Receptor-type tyrosine-protein phosphatase O (Ptpro), Mus musculus

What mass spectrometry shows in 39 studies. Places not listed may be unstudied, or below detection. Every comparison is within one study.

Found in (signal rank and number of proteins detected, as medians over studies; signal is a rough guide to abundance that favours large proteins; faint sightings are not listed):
- podocytes  rank 260 of 3500 (1 study)
- primary neurons  rank 920 of 9200 (1 study)
- glomeruli  rank 1100 of 9700 (1 study)
- glomerulus  rank 840 of 4100 (4 studies, 640 to 1500)
- bone marrow monocytes  rank 1800 of 4100 (1 study)
- splenic red pulp macrophages  rank 2300 of 6400 (1 study)
- kidney glomerulus  rank 3100 of 8800 (1 study)
- peritoneal macrophages  rank 2800 of 6800 (1 study)
- spinal cord macrophages  rank 3500 of 8400 (1 study)
- preosteoclasts  rank 2900 of 5600 (1 study)
- blood myeloid cells  rank 3300 of 6000 (1 study)
- cultured hippocampal neurons  rank 3000 of 4400 (1 study)
- femur  rank 3600 of 6200 (1 study)
- calvaria  rank 3100 of 4600 (1 study)
- bone marrow-derived macrophages  rank 3800 of 6400 (4 studies, 2400 to 4500)
- forearm bone  rank 3800 of 6400 (1 study)
- J774A.1 cells  rank 3700 of 5900 (1 study)
- microglia  rank 4200 of 7400 (3 studies, 2500 to 6500)
- pelvis  rank 3900 of 6100 (1 study)
- RAW264.7 cells  rank 4000 of 6200 (1 study)
- spinal cord stem cell cultures  rank 4600 of 7700 (1 study)
- CD8+ T cells  rank 4600 of 7700 (1 study)
- cortical neurons  rank 4400 of 6900 (3 studies, 3600 to 4800)
- hippocampal neurons  rank 4700 of 7300 (2 studies, 4000 to 5500)
- hippocampus  rank 5400 of 8000 (2 studies)

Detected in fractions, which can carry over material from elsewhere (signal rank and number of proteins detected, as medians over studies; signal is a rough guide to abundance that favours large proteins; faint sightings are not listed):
- bone marrow, membranes  rank 1700 of 8500 (1 study)

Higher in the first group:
- activated vs naive [primary B cells from mouse lymph nodes]: quantified only in Activated control (n=3)
- Compound 27 Elovl1 inhibitor (5 days) vs vehicle [cytoplasmic fraction of bone marrow cells from INR leukemic mice co-cultured with bone marrow endothelial cells]: 1.7-fold (n=3)
- Compound 27 Elovl1 inhibitor (7 days) vs vehicle [membrane fraction of bone marrow cells from INR leukemic mice co-cultured with bone marrow endothelial cells]: 1.6-fold (n=3)
- medium from Atg7 knockout adipocytes vs medium from wild type adipocytes, both on high-fat diet [medium conditioned for 24 h by gonadal white adipose tissue adipocytes from high-fat-diet-fed mice]: 1.7-fold (n=4)
- CDAHFD vs regular chow [liver of mice]: quantified only in CDAHFD (n=6)
- IL-4 (48 h) vs untreated [mouse RAW264.7 macrophage cell line]: 2.6-fold (n=3, technical repeats)
- IFN-γ activation vs resting [phagosomes isolated from RAW264.7 mouse macrophages]: 4.8-fold (n=3)

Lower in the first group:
- chronic inflammation vs control, in CD11b-low precursors [Ly6C-high CD11b-low monocytes (homeostatic osteoclast precursors) sorted from bone marrow of mice]: 1.6-fold (n=4)
- 4 weeks vs 1 week of age [brain of C57BL/6J mice]: 1.7-fold (n=9)
- LPS (24 h) vs untreated, in wild type cells [immortalized adult-derived mouse microglial (IMG) cells]: 1.8-fold (n=3)

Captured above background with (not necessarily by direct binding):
- PSD95 intrabody-TurboID vs control TurboID, wild-type mice, 1 month [biotinylated proteins captured from hippocampal CA1 pyramidal neurons of mice]: quantified only in WT 1m PSD95 (n=4)
- PSD95 intrabody-TurboID vs control TurboID, AppNL-G-F mice, 1 month [biotinylated proteins captured from hippocampal CA1 pyramidal neurons of mice]: quantified only in APP 1m PSD95 (n=4)

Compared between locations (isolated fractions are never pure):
- CD11b-high vs CD11b-low precursors, both from control mice [Mus musculus bone marrow monocytes]: 1.9-fold higher (n=4)
- cranial vs spinal motor neurons, both untreated at 0 h [Mus musculus]: 1.8-fold higher (n=2)